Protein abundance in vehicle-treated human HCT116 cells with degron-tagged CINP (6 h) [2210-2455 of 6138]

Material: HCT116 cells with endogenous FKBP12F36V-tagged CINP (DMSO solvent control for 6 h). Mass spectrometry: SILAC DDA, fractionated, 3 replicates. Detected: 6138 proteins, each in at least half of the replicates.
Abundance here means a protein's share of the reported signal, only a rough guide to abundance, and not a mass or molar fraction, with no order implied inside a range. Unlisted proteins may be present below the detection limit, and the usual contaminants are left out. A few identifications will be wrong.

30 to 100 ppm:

- ABCC1
- ABCC4
- ACTR2
- ADD1
- ADPRS
- ADRM1
- AKAP13
- AKAP8L
- ALG1
- ALKBH5
- AP1M1
- ARHGEF10
- ARIH1
- ARMT1
- ASPH
- ATP1B1
- ATP5F1EP2/ATP5F1E
- ATP5MG
- ATP6V0D1
- ATP6V1F
- ATP6V1H
- BPTF
- BRD4
- BROX
- C11orf68
- C8orf82
- CASK
- CCDC137
- CD59
- CDA
- CDK4
- CDK9
- CELF1
- CERS2
- CHCHD6
- CHTOP
- CLIC4
- CLIP1
- CLIP2
- COG3
- COX7A2
- COX7C
- CPS1
- CRNKL1
- CSNK2B
- CSTF2
- CTCF
- CTSA
- CUX1
- CYP51A1
- DAD1
- DDAH1
- DDX51
- DDX55
- DGLUCY
- DHRS7
- DIDO1
- DNAJC13
- DPP9
- EHBP1L1
- EIF2B2
- EIF4EBP1
- ENSA
- ERC1
- ERGIC1
- ERMP1
- EVPL
- EXOSC1
- FAM98A
- FIP1L1
- FLYWCH2
- FXN
- GADD45GIP1
- GATAD2B
- GATC
- GDPD1
- GET4
- GGCT
- GMPPB
- GNB2
- GTF2B
- GTF2E1
- GTF2E2
- GYG1
- HARS2
- HGH1
- HIBADH
- HINT2
- HMOX1
- HOOK1
- HS1BP3
- HSF1
- HSP90AA4P
- HSPA14
- HTRA2
- IDH3G
- IGBP1
- IMPDH1
- IPO11
- IRS1
- ISCU
- IWS1
- KIF23
- KIF2C
- KLC2
- KPNA4
- LAMP2
- LEMD2
- LEO1
- LHPP
- LRRFIP2
- LSM12
- LUC7L
- LUZP1
- MAD1L1
- MAIP1
- MAK16
- MANF
- MAP2K4
- MAPK14
- MAPKAPK3
- MARK2
- MBLAC2
- MCCC2
- MCU
- MEMO1
- METTL15
- MFAP1
- MIA2
- MRPL48
- MRPL55
- MT-ATP8
- MYO1E
- NAE1
- NAPA
- NCAPH
- NDUFAF4
- NDUFB9
- NDUFC2/NDUFC2-KCTD14
- NFXL1
- NHLRC2
- NOL11
- NOL9
- NOP9
- NR2C2AP
- NUDCD2
- NUFIP2
- NUP188
- NUP88
- OSBPL3
- PBDC1
- PDPR
- PEX14
- PLCB3
- PNPLA6
- POLR1D
- POLR2C
- POLR2G
- POLR2H
- PPFIA1
- PPIL1
- PPP1CB
- PPP1R14B
- PPP4R3A
- PRIM1
- PRIM2
- PRPSAP1
- PSMD10
- PSMD9
- PSMG1
- PTBP3
- PWP1
- RAB18
- RAB1B
- RACGAP1
- RAD23A
- RBM27
- RCN2
- RGS10
- RPL26L1
- RPL36AL
- RPP25L
- RPS6KA3
- RPUSD2
- SAP30BP
- SAR1A
- SCAMP3
- SCLY
- SCO2
- SCYL1
- SEC62
- SEH1L
- SETD7
- SF3B4
- SH3BGRL
- SHPK
- SLC4A2
- SLIRP
- SLX9
- SMIM12
- SNCG
- SNRPG/SNRPGP15
- SOAT1
- SPATS2
- SPCS1
- SRP19
- SRSF5
- STAMBP
- STIM1
- STK3
- STX12
- STXBP1
- SUGP2
- SUMF2
- TACC1
- TBC1D10B
- TBC1D15
- TBC1D4
- TERF2IP
- THOC6
- TIMM8B
- TIMM9
- TONSL
- TOR1AIP2
- TPBG
- TRIP11
- TRIR
- TSPYL1
- UACA
- UBE2Z
- UBE3A
- UBL4A
- UBQLN4
- UBXN4
- UCK2
- UTP3
- WDR33
- WDR89
- XPC
- XRCC1
- YBEY
- YES1
- YRDC
- YTHDC1
- YY1
- ZNF326